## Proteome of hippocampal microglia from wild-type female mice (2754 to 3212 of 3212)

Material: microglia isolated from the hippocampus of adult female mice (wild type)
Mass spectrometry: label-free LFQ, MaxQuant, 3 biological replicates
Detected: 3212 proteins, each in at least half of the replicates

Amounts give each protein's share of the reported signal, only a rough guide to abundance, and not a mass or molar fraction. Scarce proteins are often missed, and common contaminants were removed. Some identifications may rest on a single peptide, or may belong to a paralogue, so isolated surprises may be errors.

Aspscr1: 16 ppm; Thtpa: 16 ppm; Baiap2l1: 16 ppm, detected in 2 of 3; Acsl4: 16 ppm; Mospd1: 16 ppm; Ube2g1: 16 ppm; Mtmr6: 16 ppm; Tgfbr1: 16 ppm, detected in 2 of 3; Elp1: 16 ppm; Clptm1: 16 ppm, detected in 2 of 3; Csnk1a1: 16 ppm; Dennd10: 16 ppm; Snta1: 16 ppm; Trappc4: 16 ppm, detected in 2 of 3; Sort1: 16 ppm; Tsc22d4: 15 ppm; Sbf1: 15 ppm; Rabggta: 15 ppm; Ranbp9: 15 ppm; Fes: 15 ppm.
Slc25a10: 15 ppm, detected in 2 of 3; Dtx3l: 15 ppm, detected in 2 of 3; Tes: 15 ppm; Gtf2b: 15 ppm; Tbc1d13: 15 ppm; Cc2d1b: 15 ppm; Ndrg1: 15 ppm; Ppp1r1b: 15 ppm; Cog7: 15 ppm; Smad2: 15 ppm; Cnot3: 15 ppm; Oard1: 15 ppm, detected in 2 of 3; Hras: 15 ppm; Vps50: 15 ppm; Rfk: 15 ppm, detected in 2 of 3; Armh3: 15 ppm; Mapk9: 15 ppm, detected in 2 of 3; Vwf: 15 ppm, detected in 2 of 3; Nfatc1: 15 ppm, detected in 2 of 3; H2-K1: 15 ppm, detected in 2 of 3.
Pole3: 15 ppm; Synm: 15 ppm; Ppt2: 15 ppm; Saal1: 15 ppm, detected in 2 of 3; Ralb: 15 ppm; Pi4ka: 15 ppm; Dpp8: 15 ppm; Rtn4ip1: 15 ppm; Pals1: 15 ppm; Fhl1: 14 ppm; Galnt2: 14 ppm; Cdc23: 14 ppm; Pde6d: 14 ppm; Babam1: 14 ppm; Golm1: 14 ppm, detected in 2 of 3; Mrto4: 14 ppm; Thy1: 14 ppm; Stub1: 14 ppm, detected in 2 of 3; Eloa: 14 ppm; Mrps23: 14 ppm, detected in 2 of 3.
Spart: 14 ppm, detected in 2 of 3; St3gal6: 14 ppm, detected in 2 of 3; Dnajb6: 14 ppm; Med22: 14 ppm; Irgm1: 14 ppm; Ddx18: 14 ppm; Dera: 14 ppm; Afdn: 14 ppm, detected in 2 of 3; Dhx29: 14 ppm; Llgl2: 14 ppm, detected in 2 of 3; Pcbp3: 14 ppm, detected in 2 of 3; Ik: 14 ppm; Sil1: 14 ppm; Smarca2: 14 ppm, detected in 2 of 3; Hscb: 14 ppm; Ube2j1: 14 ppm; Zbtb8os: 14 ppm, detected in 2 of 3; Cd34: 14 ppm; Prorsd1: 14 ppm; Rcor1: 14 ppm.
Atp2b4: 14 ppm; Rhot2: 14 ppm; Fads1: 14 ppm; Gapvd1: 14 ppm, detected in 2 of 3; Tut1: 14 ppm; Igtp: 14 ppm; Echdc3: 14 ppm, detected in 2 of 3; Usp19: 14 ppm; Znf326: 14 ppm, detected in 2 of 3; Zeb2: 14 ppm; Rps6ka4: 14 ppm; Nfatc2: 14 ppm; Txlna: 14 ppm; Brd2: 14 ppm; Tcof1: 14 ppm, detected in 2 of 3; Dis3l2: 14 ppm; Flii: 14 ppm; Eml3: 13 ppm; Eogt: 13 ppm; Lrch1: 13 ppm.
Yes1: 13 ppm; Otulinl: 13 ppm, detected in 2 of 3; Map2k4: 13 ppm, detected in 2 of 3; Rngtt: 13 ppm; Scamp3: 13 ppm, detected in 2 of 3; Ldb1: 13 ppm; Fhod1: 13 ppm; Tbcb: 13 ppm, detected in 2 of 3; Stag1: 13 ppm; Pcnt: 13 ppm; Esam: 13 ppm, detected in 2 of 3; Fsd1l: 13 ppm; Sfr1: 13 ppm, detected in 2 of 3; Nr3c1: 13 ppm; Pacs1: 13 ppm; Mon2: 13 ppm; Sirpa: 13 ppm; Cnpy4: 13 ppm, detected in 2 of 3; Supt4h1b/Supt4h1a: 13 ppm, detected in 2 of 3; Sh3bgrl2: 13 ppm.
Larp1: 13 ppm; Uprt: 13 ppm; Exosc8: 13 ppm, detected in 2 of 3; Mcat: 13 ppm; Ptprj: 13 ppm, detected in 2 of 3; Odf2: 13 ppm; Pik3r4: 13 ppm, detected in 2 of 3; Plekhf2: 13 ppm; Terf2: 13 ppm; Arhgef12: 13 ppm; Ndufaf7: 13 ppm, detected in 2 of 3; Wdr43: 13 ppm; Cd82: 13 ppm; Cttnbp2nl: 13 ppm; Ccdc25: 13 ppm; Nln: 13 ppm; Slc25a1: 13 ppm, detected in 2 of 3; Ccdc12: 13 ppm, detected in 2 of 3; Rwdd1: 13 ppm; Dmxl2: 13 ppm.
Mapre3: 13 ppm; Ccs: 13 ppm, detected in 2 of 3; Zfyve21: 13 ppm; Spcs1: 13 ppm, detected in 2 of 3; Chmp2a: 13 ppm, detected in 2 of 3; Msi1: 13 ppm, detected in 2 of 3; Jup: 13 ppm, detected in 2 of 3; Wdr54: 13 ppm, detected in 2 of 3; Serpine2: 13 ppm, detected in 2 of 3; Gm45808: 12 ppm, detected in 2 of 3; Trappc2l: 12 ppm, detected in 2 of 3; Sipa1: 12 ppm; Palld: 12 ppm, detected in 2 of 3; Atp6v0a2: 12 ppm, detected in 2 of 3; Ube2h: 12 ppm; Asap1: 12 ppm; Rtn1: 12 ppm; Cnot9: 12 ppm; Zc3hav1: 12 ppm; C2cd2l: 12 ppm.
Dtna: 12 ppm; Rasa4: 12 ppm; Spock2: 12 ppm; Gdpd1: 12 ppm, detected in 2 of 3; Kcnab2: 12 ppm, detected in 2 of 3; Larp7: 12 ppm, detected in 2 of 3; Nrip2: 12 ppm, detected in 2 of 3; Cln5: 12 ppm; Sec24d: 12 ppm, detected in 2 of 3; Itch: 12 ppm, detected in 2 of 3; Zc3h15: 12 ppm; Ints9: 12 ppm; Arih1: 12 ppm, detected in 2 of 3; Sun1: 12 ppm; Tbcc: 12 ppm; Mycbp2: 12 ppm; Slc16a1: 12 ppm; Dcaf8: 12 ppm; Dhx38: 12 ppm; Lsp1: 12 ppm, detected in 2 of 3.
Pyhin1/Ifi214: 12 ppm, detected in 2 of 3; Tcirg1: 12 ppm, detected in 2 of 3; Akt1s1: 12 ppm; Nt5dc1: 12 ppm; Pes1: 12 ppm; Iws1: 12 ppm; Gpld1: 12 ppm, detected in 2 of 3; Exoc6b: 12 ppm; Magt1: 12 ppm, detected in 2 of 3; Appl2: 12 ppm, detected in 2 of 3; Sec11a: 12 ppm, detected in 2 of 3; Fam162a: 12 ppm, detected in 2 of 3; Vps13a: 12 ppm; Mtch1: 12 ppm, detected in 2 of 3; Taf6: 12 ppm; Qrsl1: 12 ppm; Atp6ap2: 12 ppm; Ifit3: 12 ppm; Prkab1: 12 ppm; Chchd10: 12 ppm, detected in 2 of 3.
Lyplal1: 11 ppm, detected in 2 of 3; Cul4a: 11 ppm; Enpep: 11 ppm, detected in 2 of 3; Ddx41: 11 ppm; Nt5c3a: 11 ppm, detected in 2 of 3; Ccdc88b: 11 ppm; Osbpl8: 11 ppm, detected in 2 of 3; Hfe: 11 ppm, detected in 2 of 3; Slc9a9: 11 ppm, detected in 2 of 3; Map2k6: 11 ppm; Dido1: 11 ppm; Degs1: 11 ppm, detected in 2 of 3; Man1a2: 11 ppm, detected in 2 of 3; Prrc2a: 11 ppm; Nelfcd: 11 ppm; Rcsd1: 11 ppm, detected in 2 of 3; Q5EBG8 (Uncharacterized protein C1orf50 homolog): 11 ppm; Mff: 11 ppm, detected in 2 of 3; Tubgcp2: 11 ppm; Ubl4a: 11 ppm.
Bloc1s2: 11 ppm; Tap1: 11 ppm; Stx4: 11 ppm, detected in 2 of 3; Grsf1: 11 ppm, detected in 2 of 3; Surf4: 11 ppm; Gmppa: 11 ppm, detected in 2 of 3; Hltf: 11 ppm; Ppfia1: 11 ppm; Rras2: 11 ppm; Vps51: 11 ppm; Ep300/Crebbp: 11 ppm; Echdc1: 11 ppm; Efl1: 11 ppm; Nup50: 11 ppm; Homer1: 11 ppm; Sparcl1: 11 ppm; Ly6c1: 11 ppm, detected in 2 of 3; Agpat3: 11 ppm, detected in 2 of 3; Mertk: 11 ppm, detected in 2 of 3; Osbpl2: 11 ppm, detected in 2 of 3.
Tfrc: 11 ppm; Bcs1l: 11 ppm, detected in 2 of 3; Trmt61a: 11 ppm, detected in 2 of 3; Tp53bp1: 11 ppm; Mad2l1: 11 ppm, detected in 2 of 3; Ppp2r5e: 11 ppm; Rnase4: 11 ppm, detected in 2 of 3; Themis2: 11 ppm; Pitpnm1: 11 ppm; Dnajb12: 11 ppm; Hmgn5: 11 ppm; Glmp: 11 ppm; Trappc13: 10 ppm, detected in 2 of 3; Ccdc134: 10 ppm, detected in 2 of 3; Gcat: 10 ppm, detected in 2 of 3; Stk3: 10 ppm; Xrcc5: 10 ppm; Ubl5: 10 ppm, detected in 2 of 3; Lemd2: 10 ppm, detected in 2 of 3; Commd5: 10 ppm, detected in 2 of 3.
Fadd: 10 ppm, detected in 2 of 3; Skt: 10 ppm; Lgalsl: 10 ppm, detected in 2 of 3; Arb2a: 10 ppm; Fchsd2: 10 ppm; Bola2: 10 ppm, detected in 2 of 3; Dnajb4: 10 ppm; Trip10: 10 ppm; Q8VE95 (UPF0598 protein C8orf82 homolog): 10 ppm; Gldc: 10 ppm; Cxadr: 10 ppm; Atp6v0c: 10 ppm, detected in 2 of 3; Mtor: 10 ppm, detected in 2 of 3; Eed: 10 ppm; Gm5431: 10 ppm; Mrps27: 10 ppm, detected in 2 of 3; Ncdn: 10 ppm; Polr2j: 10 ppm, detected in 2 of 3; Tbk1: 10 ppm, detected in 2 of 3; Crmp1: 9.9 ppm.
Ppat: 9.9 ppm; Sbspon: 9.8 ppm; Ergic1: 9.8 ppm, detected in 2 of 3; Nt5dc2: 9.7 ppm, detected in 2 of 3; Vps4a: 9.7 ppm; Colgalt1: 9.7 ppm; Spin1: 9.7 ppm, detected in 2 of 3; Lcmt1: 9.7 ppm; Mrpl1: 9.6 ppm; Tgfb1i1: 9.6 ppm; Gsk3b: 9.6 ppm, detected in 2 of 3; Coq9: 9.6 ppm, detected in 2 of 3; Wdr48: 9.6 ppm, detected in 2 of 3; Serpini1: 9.6 ppm, detected in 2 of 3; Lgals3: 9.6 ppm, detected in 2 of 3; Wdr81: 9.6 ppm, detected in 2 of 3; Entpd5: 9.5 ppm; Tlr9: 9.5 ppm, detected in 2 of 3; Mre11: 9.5 ppm; Rdh13: 9.4 ppm, detected in 2 of 3.
Irf2bp2: 9.4 ppm, detected in 2 of 3; Dnajc1: 9.4 ppm, detected in 2 of 3; Tor3a: 9.3 ppm, detected in 2 of 3; Ferry3: 9.3 ppm; Tmx2: 9.3 ppm, detected in 2 of 3; Dhrs11: 9.2 ppm, detected in 2 of 3; Pum2: 9.2 ppm; Kat7: 9.2 ppm; Luc7l: 9.2 ppm; Uckl1: 9.2 ppm, detected in 2 of 3; Bclaf1: 9.2 ppm, detected in 2 of 3; Abcc3: 9.1 ppm, detected in 2 of 3; Dctn5: 9.1 ppm, detected in 2 of 3; Cwc22: 9 ppm; Xpot: 9 ppm, detected in 2 of 3; Sgk3: 9 ppm, detected in 2 of 3; Rtf1: 9 ppm, detected in 2 of 3; Gulp1: 9 ppm, detected in 2 of 3; Rabl6: 9 ppm, detected in 2 of 3; Anapc1: 9 ppm, detected in 2 of 3.
Bcap29: 8.9 ppm, detected in 2 of 3; Aox1: 8.9 ppm, detected in 2 of 3; Rogdi: 8.9 ppm; Pi4k2a: 8.8 ppm, detected in 2 of 3; Itgb8: 8.8 ppm, detected in 2 of 3; Ptbp2: 8.8 ppm, detected in 2 of 3; Surf1: 8.7 ppm, detected in 2 of 3; Csrp2: 8.7 ppm, detected in 2 of 3; Trappc5: 8.7 ppm; Ate1: 8.6 ppm, detected in 2 of 3; Fli1: 8.6 ppm, detected in 2 of 3; Slc27a4: 8.6 ppm, detected in 2 of 3; Rnf214: 8.5 ppm, detected in 2 of 3; Wdr77: 8.5 ppm; Ylpm1: 8.4 ppm, detected in 2 of 3; Clmn: 8.4 ppm, detected in 2 of 3; Extl2: 8.4 ppm, detected in 2 of 3; Rhot1: 8.4 ppm, detected in 2 of 3; Prrc2c: 8.4 ppm, detected in 2 of 3; Ncan: 8.4 ppm, detected in 2 of 3.
Ctc1: 8.3 ppm, detected in 2 of 3; 5730455P16Rik: 8.3 ppm, detected in 2 of 3; Gatb: 8.3 ppm, detected in 2 of 3; Bckdk: 8.3 ppm; Xrcc6: 8.2 ppm, detected in 2 of 3; Ptk2: 8.2 ppm, detected in 2 of 3; Carm1: 8.2 ppm; Erlec1: 8.2 ppm, detected in 2 of 3; Sec61b: 8.2 ppm, detected in 2 of 3; Coa6: 8.2 ppm, detected in 2 of 3; Aktip: 8.1 ppm; Xylb: 8.1 ppm; Myo5a: 8 ppm; Itga7: 8 ppm, detected in 2 of 3; Actr10: 8 ppm, detected in 2 of 3; Atl2: 8 ppm; Scfd2: 8 ppm, detected in 2 of 3; Dpf2: 7.9 ppm; Toe1: 7.9 ppm, detected in 2 of 3; Snap29: 7.8 ppm.
Mtx1: 7.8 ppm, detected in 2 of 3; Cyp2d22: 7.8 ppm; Trappc11: 7.8 ppm, detected in 2 of 3; Agfg2: 7.7 ppm; Zfpl1: 7.7 ppm, detected in 2 of 3; Lrch4: 7.7 ppm, detected in 2 of 3; Dnajc5: 7.6 ppm; Mrpl49: 7.6 ppm, detected in 2 of 3; Ank2: 7.6 ppm; Rnf7: 7.5 ppm, detected in 2 of 3; Ggt1: 7.5 ppm, detected in 2 of 3; Dtd2: 7.5 ppm, detected in 2 of 3; Fam50a: 7.5 ppm, detected in 2 of 3; Gtf2e2: 7.5 ppm, detected in 2 of 3; Stx1b: 7.5 ppm, detected in 2 of 3; Tmed3: 7.5 ppm, detected in 2 of 3; Uqcc2: 7.4 ppm, detected in 2 of 3; Steap2: 7.4 ppm, detected in 2 of 3; Ankrd17: 7.3 ppm, detected in 2 of 3; Wdr37: 7.3 ppm, detected in 2 of 3.
Gtf3c2: 7.3 ppm, detected in 2 of 3; Pml: 7.2 ppm; Nucks1: 7.2 ppm; Mbd2: 7.2 ppm, detected in 2 of 3; Tsr2: 7.1 ppm, detected in 2 of 3; Timm10b: 7.1 ppm, detected in 2 of 3; Them4: 7 ppm, detected in 2 of 3; Fads2: 7 ppm, detected in 2 of 3; Palm: 6.9 ppm, detected in 2 of 3; Trim2: 6.9 ppm, detected in 2 of 3; Trappc9: 6.9 ppm, detected in 2 of 3; Cox17: 6.8 ppm; Rtf2: 6.8 ppm; Setd7: 6.8 ppm, detected in 2 of 3; Suds3: 6.8 ppm, detected in 2 of 3; Rel: 6.8 ppm, detected in 2 of 3; Abcg2: 6.7 ppm, detected in 2 of 3; Gmds: 6.7 ppm, detected in 2 of 3; Tmtc3: 6.6 ppm, detected in 2 of 3; Polr1c: 6.6 ppm, detected in 2 of 3.
Palmd: 6.6 ppm; Nudcd3: 6.6 ppm, detected in 2 of 3; Znf691: 6.6 ppm; Nudt7: 6.5 ppm, detected in 2 of 3; Nfxl1: 6.5 ppm, detected in 2 of 3; Trim56: 6.4 ppm, detected in 2 of 3; Aagab: 6.4 ppm, detected in 2 of 3; Ndufaf2: 6.3 ppm, detected in 2 of 3; Kl: 6.3 ppm, detected in 2 of 3; Gxylt1: 6.3 ppm; Sap30l: 6.3 ppm; Itfg1: 6.3 ppm, detected in 2 of 3; Nsdhl: 6.2 ppm, detected in 2 of 3; Polr2l: 6.2 ppm, detected in 2 of 3; Sltm: 6.1 ppm, detected in 2 of 3; Atxn2l: 6.1 ppm, detected in 2 of 3; Spryd7: 6 ppm, detected in 2 of 3; Acaca: 6 ppm; Anapc5: 6 ppm; Vps33b: 5.9 ppm, detected in 2 of 3.
Marcksl1: 5.9 ppm; Rnf40: 5.9 ppm, detected in 2 of 3; Mgst1: 5.8 ppm, detected in 2 of 3; Rfc1: 5.7 ppm, detected in 2 of 3; Cep250: 5.7 ppm, detected in 2 of 3; Tbcd: 5.6 ppm, detected in 2 of 3; Mrps22: 5.5 ppm, detected in 2 of 3; Rbm28: 5.5 ppm, detected in 2 of 3; Pdap1: 5.4 ppm; Cwc27: 5.3 ppm, detected in 2 of 3; Slco1a4/Slco1a6: 5.2 ppm, detected in 2 of 3; Lrch3: 5.1 ppm, detected in 2 of 3; Casp7: 5.1 ppm, detected in 2 of 3; Itprid2: 5.1 ppm, detected in 2 of 3; Coro2b: 5.1 ppm, detected in 2 of 3; Pls1: 5.1 ppm, detected in 2 of 3; Rpp30: 5 ppm, detected in 2 of 3; Slc44a1: 5 ppm, detected in 2 of 3; Vps8: 4.9 ppm, detected in 2 of 3; Dnmt1: 4.8 ppm, detected in 2 of 3.
Ythdf3: 4.8 ppm, detected in 2 of 3; Jak1: 4.8 ppm, detected in 2 of 3; Efr3a: 4.7 ppm, detected in 2 of 3; Cyhr1: 4.7 ppm, detected in 2 of 3; Arfrp1: 4.6 ppm, detected in 2 of 3; Lnpk: 4.6 ppm, detected in 2 of 3; Ptcd3: 4.5 ppm, detected in 2 of 3; Mipep: 4.4 ppm, detected in 2 of 3; Kdm2a: 4.3 ppm, detected in 2 of 3; Slc12a7: 4.3 ppm, detected in 2 of 3; Ddx50: 4.1 ppm, detected in 2 of 3; Gca: 4 ppm, detected in 2 of 3; Pdpk1: 4 ppm, detected in 2 of 3; Gramd1b: 3.5 ppm, detected in 2 of 3; Tfcp2: 3.3 ppm, detected in 2 of 3; Cp: 3.3 ppm, detected in 2 of 3; Hmgn2: 3.1 ppm; Spi1: 2.9 ppm, detected in 2 of 3; Xpo5: 2.8 ppm, detected in 2 of 3.